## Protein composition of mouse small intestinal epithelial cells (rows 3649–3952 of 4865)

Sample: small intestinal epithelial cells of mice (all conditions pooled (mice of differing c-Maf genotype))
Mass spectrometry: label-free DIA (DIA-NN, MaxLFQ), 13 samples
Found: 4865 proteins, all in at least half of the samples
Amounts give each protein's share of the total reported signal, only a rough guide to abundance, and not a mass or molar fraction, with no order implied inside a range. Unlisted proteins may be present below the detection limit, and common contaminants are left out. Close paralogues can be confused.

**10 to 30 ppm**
gene_name	accession	description
Aatf	Q9JKX4	Protein AATF
Abhd2	Q9QXM0	Monoacylglycerol lipase ABHD2
Acsl3	Q9CZW4	Fatty acid CoA ligase Acsl3
Adgre5	Q9Z0M6	Adhesion G protein-coupled receptor E5
Ahcyl1	Q80SW1	S-adenosylhomocysteine hydrolase-like protein 1
Aip	O08915	AH receptor-interacting protein
Akr1c14	Q91WT7	3-alpha-hydroxysteroid dehydrogenase type 1
Ampd2	Q9DBT5	AMP deaminase 2
Ankmy2	Q3TPE9	Ankyrin repeat and MYND domain-containing protein 2
Ankrd46	Q8BTZ5	Ankyrin repeat domain-containing protein 46
Ap1m1	P35585	AP-1 complex subunit mu-1
Aph1a	Q8BVF7	Gamma-secretase subunit APH-1A
Arfgap2	Q99K28	ADP-ribosylation factor GTPase-activating protein 2
Arhgap18	Q8K0Q5	Rho GTPase-activating protein 18
Arhgef5	E9Q7D5	Rho guanine nucleotide exchange factor 5
Arid2	E9Q7E2	AT-rich interactive domain-containing protein 2
Arih1	Q9Z1K5	E3 ubiquitin-protein ligase ARIH1
Arl5a	Q80ZU0	ADP-ribosylation factor-like protein 5A
Atg9a	Q68FE2	Autophagy-related protein 9A
Atp6ap1	Q9R1Q9	V-type proton ATPase subunit S1
Atp6ap2	Q9CYN9	Renin receptor
Atp8a1	P70704	Phospholipid-transporting ATPase IA
Atpaf2	Q91YY4	ATP synthase mitochondrial F1 complex assembly factor 2
B3galt6	Q91Z92	Beta-1,3-galactosyltransferase 6
Basp1	Q91XV3	Brain acid soluble protein 1
Bhlha15	Q9QYC3	Class A basic helix-loop-helix protein 15
Birc6	O88738	Dual E2 ubiquitin-conjugating enzyme/E3 ubiquitin-protein ligase BIRC6
Brd1	G5E8P1	Bromodomain-containing protein 1
Bst1	Q64277	ADP-ribosyl cyclase/cyclic ADP-ribose hydrolase 2
Btd	Q8CIF4	Biotinidase
Bud23	Q9CY21	18S rRNA (guanine-N(7))-methyltransferase
C2cd2	E9Q3C1	C2 domain-containing protein 2
Ca3	P16015	Carbonic anhydrase 3
Capn5	O08688	Calpain-5
Casp6	O08738	Caspase-6
Casz1	Q9CWL2	Zinc finger protein castor homolog 1
Cblc	Q80XL1	E3 ubiquitin-protein ligase CBL-C
Ccdc12	Q8R344	Coiled-coil domain-containing protein 12
Ccdc6	D3YZP9	Coiled-coil domain-containing protein 6
Ccdc90b	Q8C3X2	Coiled-coil domain-containing protein 90B, mitochondrial
Ccl25	O35903	C-C motif chemokine 25
Ccnk	O88874	Cyclin-K
Cd2bp2	Q9CWK3	CD2 antigen cytoplasmic tail-binding protein 2
Cgas	Q8C6L5	Cyclic GMP-AMP synthase
Chaf1b	Q9D0N7	Chromatin assembly factor 1 subunit B
Chchd6	Q91VN4	MICOS complex subunit Mic25
Chd1	P40201	Chromodomain-helicase-DNA-binding protein 1
Chlsn	Q9CXL3	Cholesin
Clasp1	Q80TV8	CLIP-associating protein 1
Cnot9	Q9JKY0	CCR4-NOT transcription complex subunit 9
Cnpy4	Q8BQ47	Protein canopy homolog 4
Cnst	Q8CBC4	Consortin
Cops2	P61202	COP9 signalosome complex subunit 2
Cops8	Q8VBV7	COP9 signalosome complex subunit 8
Cox7a1	P56392	Cytochrome c oxidase subunit 7A1, mitochondrial
Cpped1	Q8BFS6	Serine/threonine-protein phosphatase CPPED1
Crybg1	A0A0G2JG52	Crystallin beta-gamma domain-containing 1
Cryzl1	Q921W4	Quinone oxidoreductase-like protein 1
Ctbs	Q8R242	Di-N-acetylchitobiase
Ctcf	Q61164	Transcriptional repressor CTCF
Ctps1	P70698	CTP synthase 1
Ctso	Q8BM88	Cathepsin O
Cul4a	Q3TCH7	Cullin-4A
Cwc22	Q8C5N3	Pre-mRNA-splicing factor CWC22 homolog
Cwf19l1	Q8CI33	CWF19-like protein 1
Cyba	Q61462	Cytochrome b-245 light chain
Cyth1	Q9QX11	Cytohesin-1
D17h6s53e	Q9Z1R4	Uncharacterized protein C6orf47 homolog
Dapk3	O54784	Death-associated protein kinase 3
Dcaf11	Q91VU6	DDB1- and CUL4-associated factor 11
Dcaf7	P61963	DDB1- and CUL4-associated factor 7
Dcun1d1	Q9QZ73	DCN1-like protein 1
Degs1	O09005	Sphingolipid delta(4)-desaturase DES1
Dennd4c	A6H8H2	DENN domain-containing protein 4C
Deptor	Q570Y9	DEP domain-containing mTOR-interacting protein
Dhx16	G3X8X0	RNA helicase
Dhx37	Q6NZL1	DEAH (Asp-Glu-Ala-His) box polypeptide 37
Dhx8	A2A4P0	ATP-dependent RNA helicase DHX8
Dnajb6	O54946	DnaJ homolog subfamily B member 6
Dnajc15	Q78YY6	DnaJ homolog subfamily C member 15
Dock1	Q8BUR4	Dedicator of cytokinesis protein 1
Dock5	B2RY04	Dedicator of cytokinesis protein 5
Dock8	Q8C147	Dedicator of cytokinesis protein 8
Dqx1	Q924H9	ATP-dependent RNA helicase homolog DQX1
Dync1li2	Q6PDL0	Cytoplasmic dynein 1 light intermediate chain 2
Ears2	Q9CXJ1	Nondiscriminating glutamyl-tRNA synthetase EARS2, mitochondrial
Eepd1	Q3TGW2	Endonuclease/exonuclease/phosphatase family domain-containing protein 1
Efr3a	Q8BG67	Protein EFR3 homolog A
Ehd2	Q8BH64	EH domain-containing protein 2
Ehmt1	Q5DW34	Histone-lysine N-methyltransferase EHMT1
Ehmt2	Q9Z148	Histone-lysine N-methyltransferase EHMT2
Eif2b5	Q8CHW4	Translation initiation factor eIF2B subunit epsilon
Elf1	Q60775	ETS-related transcription factor Elf-1
Entpd6	Q3U0P5	Ectonucleoside triphosphate diphosphohydrolase 6
Epb41l1	Q9Z2H5	Band 4.1-like protein 1
Ephb4	P54761	Ephrin type-B receptor 4
Eps15l1	Q60902	Epidermal growth factor receptor substrate 15-like 1
Exoc7	O35250	Exocyst complex component 7
Exosc1	Q9DAA6	Exosome complex component CSL4
Exosc4	Q921I9	Exosome complex component RRP41
Faim	Q9WUD8	Fas apoptotic inhibitory molecule 1
Fam185a	Q7TPD2	Protein FAM185A
Fer1l6	E0CZ42	Fer-1-like 6 (C. elegans)
Flrt3	Q8BGT1	Leucine-rich repeat transmembrane protein FLRT3
Fsd1l	Q8BYN5	FSD1-like protein
Fth1	P09528	Ferritin heavy chain
Fut1	O09160	Galactoside alpha-(1,2)-fucosyltransferase 1
Gcc2	Q8CHG3	GRIP and coiled-coil domain-containing protein 2
Gde1	Q9JL56	Glycerophosphodiester phosphodiesterase 1
Ggh	Q9Z0L8	Gamma-glutamyl hydrolase
Gimap1	P70224	GTPase IMAP family member 1
Glce	Q9EPS3	D-glucuronyl C5-epimerase
Glrx5	Q80Y14	Glutaredoxin-related protein 5, mitochondrial
Gm8251	A0A571BEV2	Predicted gene 8251
Gnl1	P36916	Guanine nucleotide-binding protein-like 1
Grb7	Q03160	Growth factor receptor-bound protein 7
Gsk3a	Q2NL51	Glycogen synthase kinase-3 alpha
Gstm2	P15626	Glutathione S-transferase Mu 2
Gtf3c2	Q8BL74	General transcription factor 3C polypeptide 2
H2bc12	Q8CGP1	Histone H2B type 1-K
Hat1	Q8BY71	Histone acetyltransferase type B catalytic subunit
Hax1	O35387	HCLS1-associated protein X-1
Hdac6	Q9Z2V5	Protein deacetylase HDAC6
Hells	Q60848	Lymphocyte-specific helicase
Hpdl	Q8K248	4-hydroxyphenylpyruvate dioxygenase-like protein
Hpx	Q91X72	Hemopexin
Hspa12a	Q8K0U4	Heat shock 70 kDa protein 12A
Iba57	Q8CAK1	Iron-sulfur cluster assembly factor IBA57, mitochondrial
Ido1	P28776	Indoleamine 2,3-dioxygenase 1
Igkv12-46	A0A140T8P6	Immunoglobulin kappa variable 12-46
Ilkap	Q8R0F6	Integrin-linked kinase-associated serine/threonine phosphatase 2C
Ints1	Q6P4S8	Integrator complex subunit 1
Ints6	Q6PCM2	Integrator complex subunit 6
Irak4	Q8R4K2	Interleukin-1 receptor-associated kinase 4
Itch	Q8C863	E3 ubiquitin-protein ligase Itchy
Kcnq1	P97414	Potassium voltage-gated channel subfamily KQT member 1
Keap1	Q9Z2X8	Kelch-like ECH-associated protein 1
Larp4b	Q6A0A2	La-related protein 4B
Lgals8	Q9JL15	Galectin-8
Lgr4	A2ARI4	Leucine-rich repeat-containing G-protein coupled receptor 4
Lims1	Q99JW4	LIM and senescent cell antigen-like-containing domain protein 1
Lpin3	Q99PI4	Phosphatidate phosphatase LPIN3
Lxn	P70202	Latexin
Lzic	Q8K3C3	Protein LZIC
Mafk	Q61827	Transcription factor MafK
Magi3	Q9EQJ9	Membrane-associated guanylate kinase, WW and PDZ domain-containing protein 3
Mak16	Q8BGS0	Protein MAK16 homolog
Mapre2	Q8R001	Microtubule-associated protein RP/EB family member 2
Mark3/Mark2	Q03141	MAP/microtubule affinity-regulating kinase 3
Mavs	Q8VCF0	Mitochondrial antiviral-signaling protein
Mcpt1	P11034	Mast cell protease 1
Men1	O88559	Menin
Mettl26	Q9DCS2	Methyltransferase-like 26
Mgat5	Q8R4G6	Alpha-1,6-mannosylglycoprotein 6-beta-N-acetylglucosaminyltransferase A
Mief1	Q8BGV8	Mitochondrial dynamics protein MID51
Mospd2	Q9CWP6	Motile sperm domain-containing protein 2
Mrpl33	Q9CQP0	Large ribosomal subunit protein bL33m
Mta1	Q8K4B0	Metastasis-associated protein MTA1
Mtmr3	Q8K296	Phosphatidylinositol-3,5-bisphosphate 3-phosphatase MTMR3
Mtrf1l	Q8BJU9	Peptide chain release factor 1-like, mitochondrial
Mtus1	Q5HZI1	Microtubule-associated tumor suppressor 1 homolog
Myef2	Q8C854	Myelin expression factor 2
Myorg	Q69ZQ1	Myogenesis-regulating glycosidase
Naa35	Q6PHQ8	N-alpha-acetyltransferase 35, NatC auxiliary subunit
Nadsyn1	Q711T7	Glutamine-dependent NAD(+) synthetase
Naglu	O88325	Alpha-N-acetylglucosaminidase
Nat2	P50295	Arylamine N-acetyltransferase 2
Ndel1	Q9ERR1	Nuclear distribution protein nudE-like 1
Ndufs6	P52503	NADH dehydrogenase [ubiquinone] iron-sulfur protein 6, mitochondrial
Ndufv3	Q8BK30	NADH dehydrogenase [ubiquinone] flavoprotein 3, mitochondrial
Nol11	Q8BJW5	Nucleolar protein 11
Nol6	Q8R5K4	Nucleolar protein 6
Nubpl	Q9CWD8	Iron-sulfur cluster transfer protein NUBPL
Nudt12	Q9DCN1	NAD-capped RNA hydrolase NUDT12
Nudt5	Q9JKX6	ADP-sugar pyrophosphatase
Nudt9	Q8BVU5	ADP-ribose pyrophosphatase, mitochondrial
Nup58	Q8R332	Nucleoporin p58/p45
Osbpl9	A2A8Z1	Oxysterol-binding protein-related protein 9
Otud4	B2RRE7	OTU domain-containing protein 4
Paics	Q9DCL9	Bifunctional phosphoribosylaminoimidazole carboxylase/phosphoribosylaminoimidazole succinocarboxamide synthetase
Paip1	Q8VE62	Polyadenylate-binding protein-interacting protein 1
Papola	Q61183	Poly(A) polymerase alpha
Pard3b	Q9CSB4	Partitioning defective 3 homolog B
Parp12	Q8BZ20	Protein mono-ADP-ribosyltransferase PARP12
Pdcd5	P56812	Programmed cell death protein 5
Pdzd11	Q9CZG9	PDZ domain-containing protein 11
Pex1	Q5BL07	Peroxisomal ATPase PEX1
Pex11g	Q6P6M5	Peroxisomal membrane protein 11C
Pigg	D3Z3Y1	GPI ethanolamine phosphate transferase 2
Pip4k2c	Q91XU3	Phosphatidylinositol 5-phosphate 4-kinase type-2 gamma
Pkp4	Q68FH0	Plakophilin-4
Plbd2	Q3TCN2	Putative phospholipase B-like 2
Pmvk	Q9D1G2	Phosphomevalonate kinase
Poglut2	Q9JHP7	Protein O-glucosyltransferase 2
Polr1c	P52432	DNA-directed RNA polymerases I and III subunit RPAC1
Polr2g	P62488	DNA-directed RNA polymerase II subunit RPB7
Ppil2	Q9D787	RING-type E3 ubiquitin-protein ligase PPIL2
Ppp4r3a	Q6P2K6	Serine/threonine-protein phosphatase 4 regulatory subunit 3A
Ppwd1	Q8CEC6	Peptidylprolyl isomerase domain and WD repeat-containing protein 1
Prkaa2	Q8BRK8	5'-AMP-activated protein kinase catalytic subunit alpha-2
Psme4	Q5SSW2	Proteasome activator complex subunit 4
Ptpra	P18052	Receptor-type tyrosine-protein phosphatase alpha
Pum1	Q80U78	Pumilio homolog 1
Pum2	Q80U58	Pumilio homolog 2
Pum3	Q8BKS9	Pumilio homolog 3
Pycr1	Q922W5	Pyrroline-5-carboxylate reductase 1, mitochondrial
Qsox2	Q3TMX7	Sulfhydryl oxidase 2
Rabl6	Q5U3K5	Rab-like protein 6
Ralgapb	Q8BQZ4	Ral GTPase-activating protein subunit beta
Raph1	F2Z3U3	Ras association (RalGDS/AF-6) and pleckstrin homology domains 1
Rbm15	Q0VBL3	RNA-binding protein 15
Rbm27	Q5SFM8	RNA-binding protein 27
Rbx1	P62878	E3 ubiquitin-protein ligase RBX1
Rcc1l	Q9CYF5	RCC1-like G exchanging factor-like protein
Rcl1	Q9JJT0	RNA 3'-terminal phosphate cyclase-like protein
Rheb	Q921J2	GTP-binding protein Rheb
Rigi	Q6Q899	Antiviral innate immune response receptor RIG-I
Rnasel	Q05921	2-5A-dependent ribonuclease
Rnf114	Q9ET26	E3 ubiquitin-protein ligase RNF114
Rpap3	Q9D706	RNA polymerase II-associated protein 3
Rpf1	Q7TND5	Ribosome production factor 1
Rpp30	O88796	Ribonuclease P protein subunit p30
Rrm2	P11157	Ribonucleoside-diphosphate reductase subunit M2
Rrp15	Q9CYX7	RRP15-like protein
Rsf1	E9PWW9	Remodeling and spacing factor 1
Rsl24d1	Q99L28	Probable ribosome biogenesis protein RLP24
Sbno1	Q689Z5	Protein strawberry notch homolog 1
Scaf11	E9PZM7	SR-related CTD-associated factor 11
Sel1l3	Q80TS8	Protein sel-1 homolog 3
Selenom	Q8VHC3	Selenoprotein M
Selenoo	Q9DBC0	Protein adenylyltransferase SelO, mitochondrial
Senp1	P59110	Sentrin-specific protease 1
Sestd1	Q80UK0	SEC14 domain and spectrin repeat-containing protein 1
Sh3glb2	Q8R3V5	Endophilin-B2
Shoc2	O88520	Leucine-rich repeat protein SHOC-2
Sirt5	Q8K2C6	NAD-dependent protein deacylase sirtuin-5, mitochondrial
Slc23a1	Q9Z2J0	Solute carrier family 23 member 1
Slc2a1	P17809	Solute carrier family 2, facilitated glucose transporter member 1
Slc2a2	P14246	Solute carrier family 2, facilitated glucose transporter member 2
Slc30a6	Q8BJM5	Zinc transporter 6
Slc38a10	Q5I012	Solute carrier family 38 member 10
Slc5a11	Q8K0E3	Sodium/myo-inositol cotransporter 2
Slc7a9	Q9QXA6	b(0,+)-type amino acid transporter 1
Slc9a1	Q61165	Sodium/hydrogen exchanger 1
Snx17	Q8BVL3	Sorting nexin-17
Sorbs1	Q62417	Sorbin and SH3 domain-containing protein 1
Sowahb	Q8BZW2	Ankyrin repeat domain-containing protein SOWAHB
Spag7	Q7TNE3	Sperm-associated antigen 7
Spag9	Q58A65	C-Jun-amino-terminal kinase-interacting protein 4
Spast	Q9QYY8	Spastin
Stag2	O35638	Cohesin subunit SA-2
Stau1	Q9Z108	Double-stranded RNA-binding protein Staufen homolog 1
Sting1	Q3TBT3	Stimulator of interferon genes protein
Stk3/Stk4	Q9JI10	Serine/threonine-protein kinase 3
Sts	P50427	Steryl-sulfatase
Stx16	Q8BVI5	Syntaxin-16
Stx18	Q8VDS8	Syntaxin-18
Surf6	P70279	Surfeit locus protein 6
Suz12	Q80U70	Polycomb protein Suz12
Svil	Q8K4L3	Supervillin
Swap70	Q6A028	Switch-associated protein 70
Tbx3	P70324	T-box transcription factor TBX3
Tcea3	P23881	Transcription elongation factor A protein 3
Terf2ip	Q91VL8	Telomeric repeat-binding factor 2-interacting protein 1
Thoc3	Q8VE80	THO complex subunit 3
Tmcc3	Q8R310	Transmembrane and coiled-coil domain protein 3
Tmem104	Q3TB48	Transmembrane protein 104
Tmem209	Q8BRG8	Transmembrane protein 209
Tor1a	Q9ER39	Torsin-1A
Tpmt	O55060	Thiopurine S-methyltransferase
Trappc9	Q3U0M1	Trafficking protein particle complex subunit 9
Trmt1l	A2RSY6	tRNA (guanine(27)-N(2))-dimethyltransferase
Trpc4	Q9QUQ5	Short transient receptor potential channel 4
Ttc39b	Q8BYY4	Tetratricopeptide repeat protein 39B
Tubgcp2	Q921G8	Gamma-tubulin complex component 2
Tusc3	Q8BTV1	Dolichyl-diphosphooligosaccharide--protein glycosyltransferase subunit TUSC3
Uba6	Q8C7R4	Ubiquitin-like modifier-activating enzyme 6
Ugt2b36	Q3UEP4	UDP-glucuronosyltransferase
Uqcc5	Q8C1Q6	Ubiquinol-cytochrome c reductase complex assembly factor 5
Usp8	Q80U87	Ubiquitin carboxyl-terminal hydrolase 8
Utp15	Q8C7V3	U3 small nucleolar RNA-associated protein 15 homolog
Vbp1	P61759	Prefoldin subunit 3
Vkorc1l1	Q6TEK5	Vitamin K epoxide reductase complex subunit 1-like protein 1
Vps13c	Q8BX70	Intermembrane lipid transfer protein VPS13C
Vps16	Q920Q4	Vacuolar protein sorting-associated protein 16 homolog
Vps36	Q91XD6	Vacuolar protein-sorting-associated protein 36
Vps4a	Q8VEJ9	Vacuolar protein sorting-associated protein 4A
Wapl	Q65Z40	Wings apart-like protein homolog
Wdr75	Q3U821	WD repeat-containing protein 75
Wtap	Q9ER69	Pre-mRNA-splicing regulator WTAP
Wwp2	Q9DBH0	NEDD4-like E3 ubiquitin-protein ligase WWP2
Xpo7	Q9EPK7	Exportin-7
Xrcc6	P23475	X-ray repair cross-complementing protein 6
Xrn1	P97789	5'-3' exoribonuclease 1
Ythdf3/Ythdf2	Q8BYK6	YTH domain-containing family protein 3
Zbtb8os	Q505B7	Protein archease
Zc3h11a	Q6NZF1	Zinc finger CCCH domain-containing protein 11A
Zc3h13	E9Q784	Zinc finger CCCH domain-containing protein 13
Zdhhc20	Q5Y5T1	Palmitoyltransferase ZDHHC20
Zfand6	Q9DCH6	AN1-type zinc finger protein 6
Zmat2	Q9CPW7	Zinc finger matrin-type protein 2
Zmynd8	A2A484	Zinc finger, MYND-type-containing 8
Znf148	Q61624	Zinc finger protein 148
Znf22	Q9ERU3	Zinc finger protein 22